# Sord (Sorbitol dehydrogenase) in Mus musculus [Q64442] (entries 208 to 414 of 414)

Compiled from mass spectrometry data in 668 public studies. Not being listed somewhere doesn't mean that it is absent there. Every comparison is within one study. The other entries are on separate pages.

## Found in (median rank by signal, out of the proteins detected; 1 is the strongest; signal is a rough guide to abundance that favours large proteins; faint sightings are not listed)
- right atrium: #2300 of 5500 (2 studies, 1200 to 3500)
- ovary: #2700 of 6900 (2 studies, 2600 to 2700)
- neural stem cells: #2600 of 6500 (2 studies, 2400 to 2800)
- lung neutrophils: #2100 of 4000 (2 studies, 1900 to 2200)
- lens: #1800 of 3100 (2 studies, 1700 to 2000)
- bone marrow pro/pre-B cells: #2100 of 4200 (1 study)
- embryonic stem cells: #2600 of 6000 (10 studies, middle half 1800 to 3300)
- gastrocnemius muscle: #1900 of 3400 (5 studies, 980 to 2600)
- MEF cells: #2400 of 5100 (1 study)
- lymph node fibroblastic reticular cells: #1800 of 2800 (1 study)
- brown adipose tissue: #2300 of 4700 (7 studies, 1100 to 3000)
- olfactory bulb: #1800 of 2800 (1 study)
- NCU10K cells: #2100 of 3600 (1 study)
- muscle: #2000 of 3500 (1 study)
- calvarial osteoblasts: #2400 of 4800 (1 study)
- CGR8 cells: #2700 of 6000 (1 study)
- embryo: #2600 of 5700 (1 study)
- natural killer cells: #2400 of 4600 (1 study)
- tibialis anterior muscle: #1900 of 2800 (1 study)
- dentate gyrus: #2500 of 4700 (1 study)
- liver-recruited macrophages: #2600 of 4600 (1 study)
- back skin: #2300 of 3600 (1 study)
- anterior presomitic mesoderm: #3400 of 7500 (1 study)
- spleen B cells: #3000 of 5900 (2 studies)
- 4-cell embryo: #2400 of 3600 (2 studies, 1300 to 3500)
- somites: #3500 of 7500 (1 study)
- dentate gyrus granule cell layer: #2500 of 3700 (1 study)
- MIN6 cells: #3100 of 5600 (2 studies, 2000 to 4100)
- CD4+ T cells: #3500 of 7100 (4 studies, 2500 to 4700)
- embryonic fibroblasts: #3500 of 6800 (14 studies, middle half 2200 to 3900)
- mini-oocytes: #3300 of 6000 (1 study)
- cultured hippocampal neurons: #2800 of 4400 (1 study)
- T cells: #3600 of 6800 (2 studies, 2300 to 4900)
- LM3 cells: #3300 of 5800 (1 study)
- MH22a cells: #3500 of 6300 (1 study)
- spermatogonia: #3400 of 5900 (2 studies, 3000 to 3900)
- MutuDC cells: #3700 of 6400 (1 study)
- forebrain excitatory neurons: #3100 of 4700 (1 study)
- colon epithelium (Mus musculus with Citrobacter rodentium): #3700 of 6300 (1 study)
- fibroblasts: #3700 of 6400 (2 studies, 3000 to 4300)
- small cell lung cancer cells: #3600 of 5700 (1 study)
- ML-1 cells: #3900 of 7000 (1 study)
- posterior presomitic mesoderm: #4100 of 7400 (1 study)
- cortical neurons: #4000 of 6900 (3 studies, 3800 to 4700)
- hippocampal graft (Homo sapiens with Mus musculus): #4300 of 7600 (1 study)
- cytotoxic T cells: #4000 of 6600 (3 studies, 3900 to 4700)
- tenocytes: #3900 of 6200 (1 study)
- Th2 cells: #4300 of 7100 (1 study)
- lymph node T cells: #4300 of 7000 (1 study)
- head: #3900 of 5800 (1 study)
- hepatoma cells: #4800 of 8600 (1 study)
- CD8+ T cells: #4500 of 7100 (5 studies, 2700 to 5400)
- B cells: #4500 of 6800 (2 studies, 3700 to 5200)

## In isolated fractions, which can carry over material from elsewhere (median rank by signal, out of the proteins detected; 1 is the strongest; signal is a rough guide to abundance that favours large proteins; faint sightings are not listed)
- liver, cytoplasm: #30 of 6600 (1 study)
- liver, post-nuclear supernatant: #25 of 3800 (1 study)
- liver, nuclear extract: #49 of 6500 (1 study)
- liver, membranes: #37 of 3500 (1 study)
- liver, extracellular vesicles: #27 of 1400 (1 study)
- hepatocytes, culture medium: #42 of 1400 (1 study)
- primary hepatocytes, culture medium: #61 of 2900 (1 study)
- kidney, nuclear extract: #110 of 7200 (1 study)
- mesothelial cells, cytosol: #290 of 4200 (1 study)
- primary hepatocytes, insoluble fraction: #230 of 2200 (1 study)
- kidney, extracted fraction: #240 of 2300 (1 study)
- liver, mitochondria: #240 of 2400 (3 studies, 240 to 630)
- Melan-a cells, culture medium: #230 of 850 (1 study)
- MC3T3-E1 cells, matrix vesicles: #320 of 1600 (1 study)
- testis, 80S ribosomes: #300 of 1400 (1 study)
- bone marrow, cytoplasm: #690 of 7300 (1 study)
- liver, nucleus: #420 of 2800 (1 study)
- MH-S cells, extracellular vesicles: #560 of 4300 (1 study)
- lung, nuclear extract: #820 of 7400 (1 study)
- bone marrow-derived macrophages, culture medium: #350 of 1200 (1 study)
- gonadal white adipocytes, culture medium: #960 of 6900 (1 study)
- cancer-associated fibroblasts, culture medium: #700 of 3400 (1 study)
- brain microvessels, microvascular fragments: #1200 of 9100 (1 study)
- hepatic stellate cells, cytosol: #680 of 3100 (1 study)
- C2C12 cells, cytoplasm: #1100 of 6900 (1 study)
- heart left ventricle, soluble fraction: #900 of 3800 (1 study)
- bone marrow, membranes: #1500 of 8900 (1 study)
- cerebral cortex, cytosol: #1400 of 8200 (1 study)
- hippocampus, cytosol: #1400 of 7800 (1 study)
- astrocytes, culture medium: #910 of 3400 (1 study)
- bone marrow neutrophils, neutrophil extracellular traps: #1200 of 4600 (1 study)
- small intestinal epithelial cells, cytosol: #1500 of 4900 (1 study)
- cerebral cortex, synaptosomes: #2100 of 8100 (1 study)

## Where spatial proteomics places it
- cytoplasm (UniProt gives mitochondrion and cell projection): liver

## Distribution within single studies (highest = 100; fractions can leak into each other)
- podocytes 100, mesangial cells 11, glomerular endothelial cells 9
- liver 100, kidney 64, skeletal muscle 38, lung 35, down to spleen 27
- liver 100, kidney 59, brain 12
- kidney 100, lung 28, thymus 7, spleen 4
- BV-2 cells 100, microglia 49, cultured microglia 36
- liver 100, kidney 52, brain 10
- liver 100, kidney 92, large intestine 15, small intestine 13, down to skeletal muscle 3
- sciatic nerve 100, dorsal spinal cord 33, dorsal root ganglion 29, paw skin 21
- fractions of neural stem cells: cytosol 100, whole 55, nucleus 7

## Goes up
- mouse oocytes and preimplantation embryos; 8-cell embryo vs 4-cell embryo: 3.9-fold (n=3)
- secreted proteins in concentrated culture supernatant of mouse 9091 pancreatic cancer cells; trametinib plus nintedanib (3 days) vs untreated: 19-fold (n=3)
- secreted proteins in concentrated culture supernatant of mouse 9091 pancreatic cancer cells; trametinib plus nintedanib (7 days) vs untreated: 23-fold (n=3)
- splenic CD23+ B cells from mice, purified and stimulated in vitro; TLR9 ligand added vs none, in wild-type B cells stimulated with anti-IgM and anti-CD40: 1.6-fold (n=4)
- splenic CD23+ B cells from mice, purified and stimulated in vitro; TLR9 ligand added vs none, in Rock1 knockout B cells stimulated with anti-IgM and anti-CD40: 1.5-fold (n=4)
- mouse Ba/F3 cells expressing FLT3-ITD with the insertion in the juxtamembrane domain; quizartinib (24 h) vs untreated: 1.5-fold (n=4)
- blastocysts from C57BL/6J female x PWK/PhJ male mice, cultured in vitro from 8-cell embryos vs full-grown oocytes of C57BL/6J female mice; blastocyst vs full-grown oocyte: quantified only in Blastocyst (n=2)
- blood plasma of C57BL/6J wild-type mice; Candida albicans infection vs naive, in wild-type mice: 13-fold (n=6)
- blood plasma of 8-week-old C57BL/6J wild-type mice; yeast infection (72 h) vs naive, in wild-type mice: 13-fold (n=6)
- blood plasma of C57BL/6 (Black) mice; 5 days after Trypanosoma brucei brucei infection vs before infection, in control Black mice: 4.6-fold (n=4)
- blood plasma of haptoglobin-knockout mice; 5 days after Trypanosoma brucei brucei infection vs before infection, in haptoglobin-knockout mice: 10-fold (n=4)
- blood plasma of C57BL/6 (Black) mice; 12 days after Trypanosoma brucei brucei infection vs before infection, in control Black mice: 2.3-fold (n=3)
- brain of C57BL/6J mice; 4 weeks vs 1 week of age: 2.1-fold (n=9)
- mouse CD8 T cells activated and expanded in culture for 8 days; Dot1l knockout vs wild type: 1.9-fold (n=4)
- mouse CD8 T cells activated and expanded in culture for 8 days; SGC-0946 vs DMSO: 2-fold (n=4)
- activated CD8+ T cells isolated from spleen and lymph nodes of mice; D-alpha-hydroxybutyrate vs control: 4.6-fold (n=3)
- mouse embryonic stem cells (E14TG2a) differentiated towards epiblast-like cells; 72 h of epiblast-like cell induction vs untreated: 1.7-fold (n=4)
- mouse E14Tg2a embryonic stem cells; epiblast-like stem cells (72 h) vs 2iL ground state: 1.9-fold (n=3)
- mouse E14Tg2a embryonic stem cells; 2iL to serum/LIF for 3 days vs 2iL: 2.8-fold (n=3)
- mouse E14Tg2a embryonic stem cells; 2iL to serum/LIF for 7 days vs 2iL: 2.9-fold (n=3)
- female 1.8 XX mouse embryonic stem cells; XO vs XX wild type: 2.1-fold (n=6)
- female 1.8 XX mouse embryonic stem cells; Klhl13 and Dusp9 heterozygous deletion vs XX wild type: 1.7-fold (n=6)
- 46C mouse embryonic stem cells; 2i + LIF medium vs serum + LIF medium: 1.7-fold (n=2)
- heart tissue of mice; heterozygous Chchd10 mutant knock-in vs wild type: 1.4-fold (n=4)
- decellularized extracellular matrix of heart tissue from mice; aged (24 months) vs young (2 months): 1.6-fold (n=3)
- mini-gut organoids grown from mouse Lgr5+ intestinal stem cells in Matrigel; differentiated enterocyte-like state (Wnt inhibition with IWP-2) vs crypt-like state (Wnt stimulation with CHIR99021): 5.7-fold (n=3)
- mini-gut organoids grown in Matrigel from mouse Lgr5+ intestinal stem cells; differentiated (Wnt inhibition, IWP-2) vs crypt-like (Wnt stimulation, CHIR99021): 5.7-fold (n=3)
- kidney of C57BL/6J mice; 4 weeks vs 1 week of age: 5.1-fold (n=10)
- whole lenses of postnatal day 30 C57BL/6J mice vs whole lenses of postnatal day 1 C57BL/6J mice; postnatal day 30 vs postnatal day 1, wild type: 1.8-fold (n=3)
- liver of male C57BL/6 mice; NPLC0393 vs no NPLC0393, both with CCl4: 1.3-fold (n=3)
- liver of C57BL/6J mice; 4 weeks vs 1 week of age: 1.8-fold (n=10)
- mouse macrophages in culture; Neisseria OMVs (50 µg/mL, 24 h) vs PBS: 1.5-fold (n=3)
- mouse embryonic fibroblast (MEF) cells; osmotic stress (sucrose 450 mosm/L, 24 h) vs control medium, both mock transfected: 1.9-fold (n=5)
- mouse embryonic fibroblast (MEF) cells; osmotic stress (sucrose 450 mosm/L, 24 h) vs control medium, both Bpgm knockdown: 2.4-fold (n=5)
- SILAC heavy-labelled mouse MIN6 insulinoma cells; lean-mouse adipocyte EVs (ultracentrifugation) vs vehicle: 2.2-fold (n=4)
- SILAC heavy-labelled mouse MIN6 insulinoma cells; obese-mouse adipocyte EVs (ultracentrifugation) vs vehicle: 2.5-fold (n=4)
- mouse oocytes and pre-implantation embryos, zona pellucida removed; morula vs 8-cell embryo: quantified only in Morula (n=2)
- mouse oocytes and preimplantation embryos; morula vs 8-cell embryo: 1.9-fold (n=3)
- neural stem cells differentiated in culture from mouse E14 embryonic stem cells; Mettl9 knockout vs wild type: 3.3-fold (n=3)
- pancreatic islets of female mice; beta-cell Vps41 knockout vs floxed control: 3.9-fold (n=3)
- sciatic nerve of C57BL/6J mice; 14-week-old vs 4-week-old females: 1.8-fold (n=3)

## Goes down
- primary B cells from mouse lymph nodes, activated in culture; LPS + IL-4 stimulation vs naive: 4.9-fold (n=3)
- primary B cells from mouse lymph nodes; activated vs naive: 2.2-fold (n=3)
- CD19+ B cells sorted from lymph nodes of adult C57BL/6 mice; LPS and IL-4 (24 h) vs naive: 4.2-fold (n=3)
- B cells purified from lymph nodes of adult C57BL/6 mice; anti-CD40 (40 h) vs naive: 1.8-fold (n=3)
- B cells purified from lymph nodes of adult C57BL/6 mice; anti-CD40 + IL-4 (40 h) vs naive: 2.4-fold (n=3)
- B cells purified from lymph nodes of adult C57BL/6 mice; anti-IgM (40 h) vs naive: 7.6-fold (n=3)
- B cells purified from lymph nodes of adult C57BL/6 mice; anti-IgM + anti-CD40 (40 h) vs naive: 8.5-fold (n=3); this study has 2 more such comparisons
- sorted CD45-intermediate B220-intermediate IgM-negative pro- and pre-B cell precursors from bone marrow of mice; leukemia with heterozygous mutant IL7R vs control pro/pre-B cells: 1.7-fold (n=3)
- primary CD4+ T cells from mice transduced with a Foxk1 vector vs primary CD4+ T cells from mice transduced with an empty vector; FOXK1 overexpression vs empty vector, both activated with CD3/CD28 for 48 h: 2-fold (n=4)
- CD8+ T cells from wild-type mice; CD3/CD28 stimulation for 48 h vs not stimulated, Foxk1 knockout: 4.3-fold (n=4)
- cochleae of male BALB/c mice vs cochleae of adult male BALB/c mice; neonatal vs normal-hearing adult: 4.4-fold (n=3)
- FFPE colon tissue of mice; DSS colitis vs untreated: 3.2-fold (n=3)
- isolated colonic epithelial cells of mice; epithelial Dhps deletion vs floxed control, both infected with Citrobacter rodentium: 3.2-fold (n=3)
- EpCAM+ colonic epithelial cells sorted from distal colon of C57BL/6 mice; wild-type C. rodentium-attached cells (6 dpi) vs uninfected: 5.4-fold (n=3)
- EpCAM+ colonic epithelial cells sorted from distal colon of C57BL/6 mice; CRM12 C. rodentium-attached cells (6 dpi) vs uninfected: 3.9-fold (n=3)
- EpCAM+ colonic epithelial cells sorted from distal colon of C57BL/6 mice; C. rodentium-attached vs non-attached cells, CRM12 infection at 6 dpi: 1.4-fold (n=3)
- mouse EPP2 pancreatic cancer cells with doxycycline-induced Cas9; 50 nM rapamycin (40 h) vs DMSO in control cells: 1.8-fold (n=5)
- mouse embryonic stem cell-derived gastruloids; 120 h vs 0 h: 1.7-fold (n=3)
- mouse embryonic stem cell-derived gastruloids; 72 h vs 0 h: 1.6-fold (n=3)
- mouse embryonic stem cell-derived gastruloids; 96 h vs 0 h: 2.5-fold (n=3)
- hearts of mice; Rbm20-R636Q homozygous (DCM) vs wild type, both given PBS: 1.6-fold (n=4)
- intestinal epithelial cells isolated from the colon of mice; wild-type Citrobacter rodentium infection vs uninfected: 1.8-fold (n=2)
- kidney of adult mice; unilateral ureteral obstruction vs sham operation: 8.5-fold (n=5)
- extracted fraction of kidneys from mice; Pkd1nl/nl vs wild type: 2.2-fold (n=4)
- kidney of mice with hepatocyte-specific Uox deletion and control mice; liver-specific Uox knockout vs control: 1.6-fold (n=6)
- Lin-negative leukemia stem cells sorted from spleens of leukemic mice; Slc6a6 (TauT) knockout vs wild type: 1.8-fold (n=5)
- mitochondria isolated from liver of adult C3H/HeJ mice; DEN-induced tumor vs saline-treated liver: 4.1-fold (n=8)
- mitochondria isolated from liver of adult C3H/HeJ mice; DEN-induced tumor vs nontumor tissue of DEN-treated mice: 2.3-fold (n=9)
- liver of C57BL/6N-background mice; Apc/Smad4 intestinal cancer cachexia vs wild-type littermates, females: 1.9-fold (n=2)
- liver of C57BL/6N-background mice; Apc/Smad4 intestinal cancer cachexia vs wild-type littermates, males: 2-fold (n=2)
- liver of BALB/c nude mice; SEKI melanoma xenograft cachexia vs tumour-free controls, females: 2.1-fold (n=2)
- liver of BALB/c nude mice; SEKI melanoma xenograft cachexia vs tumour-free controls, males: 1.9-fold (n=2)
- liver of male C57BL/6 mice; CCl4 vs olive oil control: 1.6-fold (n=3)
- liver of LAP-tTA/tetO-MYC mice; MYC-driven hepatocellular carcinoma (MYC on) vs normal liver (MYC off): 13-fold (n=9)
- livers of adult female mice after 24 h fasting; hepatocyte Tsc1 knockout with RagA GTP vs wild type: 1.5-fold (n=4)
- liver of mice; liver-specific Lonp1 knockout vs wild type: 2.7-fold (n=3)
- liver of adult male CD2F1 mice; C26 tumour-bearing cachexia vs PBS control, both vehicle-treated: 1.5-fold (n=4)
- oocytes isolated from mouse ovaries; postnatal day 10 vs day 5: 1.6-fold (n=6)
- sciatic nerve of 4-week-old male mice; spared nerve injury vs sham surgery, 14 days after: 1.6-fold (n=6)
- sorted male germ cells from mouse testis; zygotene vs leptotene spermatocytes: 2.3-fold (n=3)
- superior mesenteric artery of 14-week-old mice; smooth muscle-specific LRP1 knockout vs wild type: quantified only in wild type (n=4)
- testis of 11-month-old male mice; human aromatase overexpression (AROM+) vs wild type: 2-fold (n=3)
- testes of adult mice; Mov10l1 conditional knockout vs littermate control: 13-fold (n=5)
- testis of six-week-old male C57 mice; NHWD870 (4 mg/kg, 3 weeks) vs untreated: 1.4-fold (n=3)

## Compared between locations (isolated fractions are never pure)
- Mus musculus; abscess interface vs cortex, 10 days post infection: 48-fold lower (n=2)
- Mus musculus; isolated brain endothelial cells vs full brain tissue: 1.8-fold lower (n=4)
- Mus musculus; cTECs vs mTECs: 1.8-fold higher (n=3)
- FACS-sorted cells from mouse embryonic stem cell-derived gastruloids; BFP-positive vs reporter-negative cells: 3.1-fold higher (n=3)
- Mus musculus; kidney vs brain: 4.7-fold higher (n=2)
- Mus musculus; kidney vs brain: 5.3-fold higher (n=2)
- Mus musculus nuclear extract; kidney vs liver, ZT4: 2.1-fold lower (n=3)
- Mus musculus; abscess vs cortex, 4 days post infection: 4.7-fold lower (n=3)
- Mus musculus; abscess vs cortex, 10 days post infection: 44-fold lower (n=2)
- Mus musculus; Lgr5-high cells vs Lgr5-low cells: 1.5-fold lower (n=12)
- hepatocytes sorted by CD73 and E-cadherin from mouse liver; lobule layer 8 vs lobule layer 1: 1.7-fold lower (n=5)
- Mus musculus; liver vs kidney: 1.5-fold higher (n=4)
- Mus musculus; liver vs brain: 8-fold higher (n=2)
- Mus musculus; liver vs brain: 10-fold higher (n=2)
- Mus musculus; lung vs kidney: 4-fold lower (n=3)
- Mus musculus membranes; lung vs liver: 2200-fold lower (n=3)
- Mus musculus nuclear extract; lung vs liver, ZT7: 6.7-fold lower (n=3)
- Mus musculus nuclear extract; lung vs liver, ZT10: 31-fold lower (n=3)
- mouse neural stem cells; nucleus vs whole cell input: 7.6-fold lower (n=4)
- mouse neural stem cells; nucleus vs cytosol: 14-fold lower (n=4)
- Mus musculus; sorted mast cells vs total peritoneal exudate cells: 4-fold higher (n=6)
- Mus musculus; podocytes vs endothelial cells: 11-fold higher (n=5)
- Mus musculus; thymus vs spleen: 1.7-fold higher (n=3)

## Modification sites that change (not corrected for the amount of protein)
- S169 phosphorylation (Q64442): liver of mice; long-acting glucagon analogue vs vehicle, chow diet: 2.3-fold higher (n=4)
- S169 phosphorylation (Q64442): quiescent primary lung fibroblasts from mice, grown to confluence in culture; 450 mOsm/l medium vs 350 mOsm/l control, both at 37 °C: 2.1-fold higher (n=2)
- S169 phosphorylation (Q64442): quiescent primary lung fibroblasts from mice, grown to confluence in culture; 32 °C vs 37 °C, both in 350 mOsm/l medium: 2.5-fold lower (n=2)